Title: Mus musculus Mfsd10 – Major facilitator superfamily domain-containing protein 10 [Q9D2V8]

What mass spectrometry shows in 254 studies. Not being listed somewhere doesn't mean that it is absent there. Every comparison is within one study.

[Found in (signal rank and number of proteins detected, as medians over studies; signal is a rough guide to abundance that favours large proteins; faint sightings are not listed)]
back skin dermis; #410 of 1900 (1 study)
ear dermis; #430 of 2000 (1 study)
bone marrow inflammatory monocytes; #860 of 6700 (1 study)
ileum; #1100 of 6100 (1 study)
spinal cord macrophages; #1400 of 8400 (1 study)
proximal colon; #1300 of 5900 (1 study)
tendon; #830 of 2300 (1 study)
AML cells; #1300 of 5600 (1 study)
distal colon; #1400 of 6000 (1 study)
thoracic aorta; #1700 of 7900 (1 study)
superior mesenteric artery; #940 of 2400 (1 study)
liver-recruited macrophages; #1300 of 4600 (1 study)
intestinal epithelial cells; #1700 of 7300 (1 study)
cecum; #1300 of 4200 (1 study)
Th2 cells; #1800 of 7100 (1 study)
MEF cells; #1500 of 5100 (1 study)
peritoneal macrophages; #1800 of 6800 (1 study)
lymph node fibroblastic reticular cells; #1100 of 2800 (1 study)
mesangial cells; #1300 of 3500 (1 study)
hematopoietic progenitor cells; #1800 of 6600 (1 study)
blood myeloid cells; #1800 of 6000 (1 study)
glomerular endothelial cells; #1500 of 4000 (1 study)
colon epithelium (Mus musculus with Citrobacter rodentium); #1900 of 6300 (1 study)
MH22a cells; #1900 of 6300 (1 study)
B16-F10 cells; #2100 of 7400 (1 study)
skin; #1700 of 5100 (2 studies, 1100 to 2300)
immortalized bone marrow-derived macrophages; #1800 of 5700 (2 studies, 1400 to 2300)
IMG microglial cells; #2200 of 7700 (2 studies, 1600 to 2800)
hepatoma cells; #2300 of 8600 (1 study)
aorta; #1700 of 4600 (2 studies, 1300 to 2100)
lineage-negative bone marrow cells; #1600 of 4000 (1 study)
paw skin; #2100 of 6900 (2 studies, 2000 to 2300)
bEnd.3 cells; #1900 of 5300 (2 studies, 1300 to 2400)
visceral adipose tissue; #2400 of 8700 (1 study)
bone marrow neutrophils; #1600 of 4000 (3 studies, 1000 to 1800)
fibroblasts; #2300 of 7900 (1 study)
γδT17 cells; #2100 of 6100 (1 study)
subcutaneous adipose tissue; #2500 of 8700 (1 study)
Neuro-2a cells; #2300 of 7200 (2 studies, 1400 to 3200)
leukemia stem cells; #2100 of 6100 (2 studies, 2000 to 2200)
J774A.1 cells; #2200 of 5900 (1 study)
skin fibroblasts; #2100 of 5400 (1 study)
microglia; #2300 of 6300 (7 studies, 1500 to 3000)
pericytes; #2000 of 5000 (1 study)
glomeruli; #2900 of 9700 (1 study)
bone marrow; #2500 of 7600 (2 studies, 2400 to 2700)
retina; #2500 of 7500 (2 studies, 780 to 4300)
naive CD4+ T cells; #2000 of 4500 (1 study)
cortical thymic epithelial cells; #1600 of 2900 (1 study)
cultured microglia; #2500 of 7000 (1 study)
RAW264.7 cells; #2200 of 5300 (3 studies, 1800 to 2300)
small intestine; #2500 of 6900 (1 study)
N9 microglia; #2400 of 6300 (1 study)
intestinal organoids; #2200 of 5300 (2 studies, 2100 to 2300)
bone marrow-derived dendritic cells (Mus musculus with Murine coronavirus); #1500 of 2600 (1 study)
ovary; #2500 of 6900 (2 studies, 2400 to 2700)
bone marrow-derived dendritic cells; #1600 of 2900 (2 studies, 1500 to 1800)
embryonic fibroblasts; #2500 of 6400 (17 studies, middle half 2200 to 3100)
NIH-3T3 cells; #2400 of 5800 (4 studies, 2000 to 3000)
stomach; #2800 of 7700 (3 studies, 2400 to 3600)
activated CD4+ T cells; #2200 of 4800 (1 study)
spinal cord stem cell cultures; #2800 of 7700 (1 study)
AML12 cells; #2500 of 5800 (2 studies, 2400 to 2500)
cardiomyocytes; #2400 of 5500 (1 study)
lung; #2700 of 6800 (10 studies, middle half 2400 to 3100)
bone marrow monocytes; #2100 of 4100 (1 study)
peritoneal mast cells; #2300 of 4700 (1 study)
muscle stem cells; #2600 of 5900 (2 studies, 1500 to 3600)
lung fibroblasts; #2800 of 7100 (1 study)
GT1-7 cells; #2000 of 3700 (1 study)
kidney glomerulus; #3100 of 8800 (1 study)
lung neutrophils; #2100 of 4000 (2 studies, 1800 to 2400)
gonadal white adipocytes; #3000 of 7600 (1 study)
NSC-34 cells; #2700 of 6300 (1 study)
calvaria; #2300 of 4600 (1 study)
small intestine epithelium; #2400 of 4900 (1 study)
colon; #3100 of 8200 (4 studies, 2500 to 4600)
epididymal white adipose tissue; #2700 of 6200 (3 studies, 1500 to 4100)
spleen; #3100 of 8100 (7 studies, 2200 to 4200)
osteoclasts; #2100 of 3400 (1 study)
small cell lung cancer cells; #2700 of 5700 (1 study)
BV-2 cells; #2800 of 6200 (3 studies, 2700 to 2900)
cortical astrocytes; #2900 of 6500 (1 study)
LLC cells; #2700 of 5500 (1 study)
gastric epithelial cells; #2400 of 4400 (1 study)
cardiac outflow tract; #2900 of 6200 (1 study)
Y1 cells; #2200 of 3400 (1 study)
Paneth cells; #2500 of 4600 (1 study)
bone marrow-derived macrophages; #3000 of 6300 (6 studies, 1900 to 3400)
brain endothelial cells; #2500 of 4300 (3 studies, 690 to 3600)
cancer-associated fibroblasts; #2800 of 5500 (1 study)
splenic red pulp macrophages; #3100 of 6400 (1 study)
pancreatic islets; #3200 of 7200 (2 studies, 2800 to 3700)
soleus muscle; #2700 of 5000 (3 studies, 2600 to 3000)
calvarial osteoblasts; #2700 of 4800 (1 study)
cortex; #3200 of 6700 (1 study)
thymus; #3500 of 7900 (2 studies, 3100 to 3900)
preosteoclasts; #2900 of 5600 (1 study)
lung adenocarcinoma cells; #2900 of 5500 (1 study)
cytotoxic T cells; #3100 of 6400 (4 studies, 2900 to 4200)
Th17 cells; #2700 of 4600 (2 studies, 2000 to 3300)
liver sinusoidal endothelial cells; #3200 of 6500 (1 study)
jejunum; #3400 of 7600 (2 studies, 1900 to 5000)
CD4+ T cells; #3300 of 7100 (5 studies, 1700 to 4000)
colon (Mus musculus with Citrobacter rodentium); #2700 of 4700 (1 study)
BMA3.1A7 cells; #3000 of 5500 (1 study)
Paneth cells (Mus musculus with Salmonella enterica); #2700 of 4600 (1 study)
blood basophils; #2400 of 3700 (1 study)
hippocampus; #3400 of 7000 (2 studies, 2900 to 3900)
primary myoblasts; #2700 of 4100 (1 study)
alveolar macrophages; #2600 of 4000 (1 study)
KP-1 cells; #2500 of 3600 (1 study)
Hepa 1-6 cells; #3300 of 6100 (2 studies, 1400 to 5100)
CLU177 cells; #2700 of 4100 (1 study)
podocytes; #3100 of 5500 (2 studies, 1700 to 4500)
forearm bone; #3400 of 6400 (1 study)
sciatic nerve; #3500 of 7000 (3 studies, 2600 to 3500)
CD8+ T cells; #3600 of 6900 (8 studies, middle half 3300 to 3700)
embryonic stem cells; #3300 of 6000 (12 studies, middle half 2400 to 3500)
intestine; #3800 of 7800 (2 studies, 2800 to 4800)
dorsal root ganglion; #3800 of 7900 (3 studies, 2800 to 4300)
LM3 cells; #3300 of 5800 (1 study)
pancreatic cancer cells; #3700 of 7100 (1 study)
peritoneal exudate cells; #3000 of 4700 (1 study)
immortalized macrophages; #3100 of 4900 (1 study)
pelvis; #3400 of 6100 (1 study)
pancreatic cancer organoids; #3200 of 5100 (1 study)
brown adipose tissue; #3700 of 7000 (2 studies, 3600 to 3900)
pancreatic epithelial cells; #3400 of 5400 (1 study)
lymph node T cells; #3900 of 7000 (1 study)
embryo head; #4000 of 7400 (1 study)
embryo; #3500 of 5700 (1 study)
spinal cord neural stem cells; #3400 of 5400 (1 study)
large intestine; #4100 of 7300 (1 study)
heart; #4000 of 6800 (2 studies, 3700 to 4300)
kidney; #4200 of 7100 (8 studies, middle half 3800 to 4500)
gastruloids; #3800 of 5500 (1 study)
testis; #4500 of 7800 (2 studies, 3900 to 5100)
activated B cells; #4500 of 7800 (2 studies, 4200 to 4800)
femur; #4100 of 6200 (1 study)
colon epithelial cells; #4500 of 7700 (1 study)
MutuDC cells; #4200 of 6400 (1 study)
adipose tissue; #4200 of 6500 (1 study)
MIN6 cells; #4800 of 8300 (1 study)
T cells; #4300 of 6800 (2 studies, 3800 to 4900)
gonadal adipose tissue; #4200 of 6400 (1 study)
subcutaneous white adipose tissue; #4200 of 6100 (3 studies, 3400 to 4600)
liver; #4600 of 7400 (4 studies, 3700 to 5300)
somites; #4600 of 7500 (1 study)
mast cells; #4400 of 6600 (1 study)
forebrain; #4700 of 7600 (1 study)
B cells; #4500 of 6800 (2 studies, 4100 to 5000)
brain; #4900 of 7800 (3 studies, 3500 to 6200)
cortical neurons; #4700 of 6900 (1 study)
C2C12 cells; #4800 of 7200 (1 study)
anterior presomitic mesoderm; #4900 of 7500 (1 study)
primary neurons; #5500 of 9200 (1 study)
ML-1 cells; #4900 of 7000 (1 study)
blood progenitor cells; #5300 of 8300 (1 study)

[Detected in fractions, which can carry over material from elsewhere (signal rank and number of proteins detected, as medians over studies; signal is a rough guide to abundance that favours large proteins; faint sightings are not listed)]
bone marrow, membranes; #480 of 8500 (1 study)
tail tendon, soluble fraction; #390 of 2600 (1 study)
small intestinal epithelial cells, membranes; #1200 of 6400 (1 study)
brain microvessels, microvascular fragments; #2100 of 9100 (1 study)
mesothelial cells, membranes; #1800 of 6000 (1 study)

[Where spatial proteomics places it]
endoplasmic reticulum and golgi apparatus (UniProt gives nucleus and cell membrane); E14TG2a cells

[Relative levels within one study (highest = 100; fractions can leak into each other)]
lung 100, thymus 27, spleen 26
lung 100, bone marrow 88, spleen 66, stomach 64, down to brain 18
paw skin 100, sciatic nerve 52, dorsal root ganglion 38, dorsal spinal cord 13
fractions of neural stem cells: nucleus 100, whole 82, cytosol 24
fractions of 4T1 cells: 2800 g pellet 100, blebbisomes 55, motile vesicles 42, large extracellular vesicles 33, down to small extracellular vesicles 4

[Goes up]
splenic follicular B cells from mice, sorted and activated in culture with anti-IgM and IL-4 for 24 h | Myc knockout vs control | 1.9x (n=3)
mouse embryonic fibroblasts and early iPSC colonies during reprogramming with Yamanaka factors | CYLD-deficient vs wild-type, day 3 of reprogramming | 1.6x (n=3)
mouse embryonic fibroblasts and early iPSC colonies during reprogramming with Yamanaka factors | CYLD-deficient vs wild-type, day 4 of reprogramming | 1.6x (n=3)
mouse E14Tg2a embryonic stem cells | epiblast-like stem cells (72 h) vs 2iL ground state | 1.5x (n=3)
46C mouse embryonic stem cells | 2i + LIF medium vs serum + LIF medium | 1.7x (n=2)
mouse EPP2 pancreatic cancer cells with doxycycline-induced Cas9 | Elp3 knockout vs control, both DMSO | 1.6x (n=5)
mouse EPP2 pancreatic cancer cells with doxycycline-induced Cas9 | Ctu1 knockout vs control, both with 50 nM rapamycin | 1.6x (n=5)
mouse EPP2 pancreatic cancer cells with doxycycline-induced Cas9 | Elp3 knockout vs control, both with 50 nM rapamycin | 1.6x (n=5)
mouse EPP2 pancreatic cancer cells with doxycycline-induced Cas9 | 50 nM rapamycin (40 h) vs DMSO in Ctu1 knockout cells | 1.5x (n=5)
neutrophils differentiated from mouse Hoxb8 cells for 4 days vs mouse Hoxb8 cell-derived progenitors, before differentiation | day 4 neutrophils vs day 0 progenitors, control cells | 2x (n=3)
kidney of adult mice | unilateral ureteral obstruction vs sham operation | quantified only in UUO (n=5)
kidney of male mice | ischemia-reperfusion injury vs sham, both on methionine-deprived diet | 1.8x (n=3)
kidney of mice with hepatocyte-specific Uox deletion and control mice | liver-specific Uox knockout vs control | 1.8x (n=6)
cytoplasmic fraction of livers from 3-month-old C57BL/6 mice | hepatocyte-specific Atg7 knockout vs control | 5.7x
cytoplasmic fraction of livers from 3-month-old C57BL/6 mice | hepatocyte Atg7 knockout with p62 S351A vs control | 4.7x
mouse NIH/3T3 fibroblasts | cycloheximide vs control | 1.7x (n=4)
pancreas of mice | cerulein-induced acute pancreatitis vs sham | 2.3x (n=6)
skin of mice | skin incision vs sham | 1.5x (n=3)
sorted male germ cells from mouse testis | zygotene vs leptotene spermatocytes | 1.6x (n=3)
testis of six-week-old male C57 mice | NHWD870 (4 mg/kg, 3 weeks) vs untreated | 1.5x (n=3)

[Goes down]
CD19+ B cells sorted from lymph nodes of adult C57BL/6 mice | LPS and IL-4 (24 h) vs naive | 1.6x (n=3)
brain of C57BL/6J mice | 4 weeks vs 1 week of age | 1.8x (n=9)
mouse embryonic stem cell-derived gastruloids | 120 h vs 0 h | 1.7x (n=3)
immortalized mouse macrophages with CRISPR MARCKS knockout | LPS (24 h) vs untreated, in MARCKS knockout cells | 1.7x (n=3)
inguinal white adipose tissue of adult male C57BL/6J mice | high-fat diet-induced obesity vs chow-fed control | 1.6x (n=5)
kidney of C57BL/6J mice | 4 weeks vs 1 week of age | 1.8x (n=10)
mouse oocytes and preimplantation embryos | late 1-cell embryo vs MII oocyte | 1.6x (n=3)
allograft tumors of mouse melanoma cells grown in C57BL/6 mice | Ndufs4 knockout vs non-targeting control | 1.4x (n=4)
RAW264.7-Dox-Cas9 mouse macrophage cells with Cas9 induced by doxycycline | Psmb7 knockout vs ROSA control knockout, both stimulated with LPS | 1.6x (n=3)
right ventricle of mice | Pkp2 conditional knockout vs control | 1.4x (n=5)

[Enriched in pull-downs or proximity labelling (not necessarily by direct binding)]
biotinylated proteins captured from hippocampal CA1 pyramidal neurons of mice | PSD95 intrabody-TurboID vs control TurboID, AppNL-G-F mice, 6 months | 2.5x (n=4)
biotinylated proteins captured from hippocampal CA1 of mice | PSD95-TurboID in stratum oriens vs control TurboID | quantified only in Stratum oriens (n=4)
biotinylated proteins captured from hippocampal CA1 of mice | PSD95-TurboID in stratum radiatum vs control TurboID | quantified only in Stratum radiatum (n=4)
acyl-biotin exchange pull-downs from immortalized mouse bone marrow-derived macrophages | hydroxylamine-treated vs no-hydroxylamine control, LPS-stimulated cells | 12x (n=3)

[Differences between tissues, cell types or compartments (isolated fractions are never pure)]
extracellular vesicles from mouse 4T1 breast cancer cells | MoVes vs small EVs | 11x higher (n=3)
Mus musculus | brain capillary fraction vs whole brain lysate | 8.8x higher (n=4)
Mus musculus | dorsal spinal cord vs dorsal root ganglia | 2.8x lower (n=6)
Mus musculus | kidney vs brain | 2.7x higher (n=2)
Mus musculus | Lgr5-high cells vs Lgr5-low cells | 2.2x higher (n=12)
Mus musculus | lung vs kidney | quantified only in lung (n=3)
Mus musculus nuclear extract | lung vs liver, ZT7 | 14x higher (n=3)
Mus musculus nuclear extract | lung vs liver, ZT10 | 8x higher (n=3)
mouse neural stem cells | nucleus vs cytosol | 4.2x higher (n=4)